== Halotolerance protein 9 (HAL9), Saccharomyces cerevisiae ==

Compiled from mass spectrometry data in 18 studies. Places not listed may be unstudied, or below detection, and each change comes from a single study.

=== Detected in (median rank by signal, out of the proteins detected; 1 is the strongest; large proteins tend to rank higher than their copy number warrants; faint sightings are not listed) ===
• cultured cells — #1800 of 3600 (10 studies, middle half 1300 to 2200)

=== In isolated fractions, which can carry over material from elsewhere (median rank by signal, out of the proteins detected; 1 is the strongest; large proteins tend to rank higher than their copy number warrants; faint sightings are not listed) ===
• cultured cells, chromatin — #720 of 4600 (1 study)

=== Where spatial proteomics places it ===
• nucleus — yeast cells

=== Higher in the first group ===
• whole cells of Saccharomyces cerevisiae strain BY4741; oleate vs glucose as carbon source: 6.6-fold (n=4)

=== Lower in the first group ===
• Saccharomyces cerevisiae chemostat cultures at dilution rate 0.2 per hour; nitrogen limitation (C/N 30) vs carbon limitation: 1.4-fold (n=2)
• Saccharomyces cerevisiae chemostat cultures at dilution rate 0.2 per hour; nitrogen limitation (C/N 50) vs carbon limitation: 1.4-fold (n=2)
• chromatin fraction of alpha-factor G1-arrested Saccharomyces cerevisiae cells; Zeocin vs untreated, in wild-type cells: 1.4-fold (n=3)

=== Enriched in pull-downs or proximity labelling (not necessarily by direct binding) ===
• anti-HA pull-downs from Saccharomyces cerevisiae cell lysates; HA-PUB1 WT pull-down vs background control pull-down: 3.8-fold (n=5)

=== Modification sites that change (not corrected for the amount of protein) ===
• S934 phosphorylation (Q12180): Saccharomyces cerevisiae BY4741 cells; starvation vs exponential growth: 3.7-fold higher (n=2)
• S943 phosphorylation (Q12180): Saccharomyces cerevisiae cells grown in SD medium; 8 days of starvation vs exponential growth, both untreated: quantified only in day 8 untreated (n=3)
• T43 phosphorylation (Q12180): Saccharomyces cerevisiae cells grown in synthetic dextrose complete medium; rim15 deletion vs wild type, both treated with rapamycin for 1 h: 2.1-fold lower (n=3)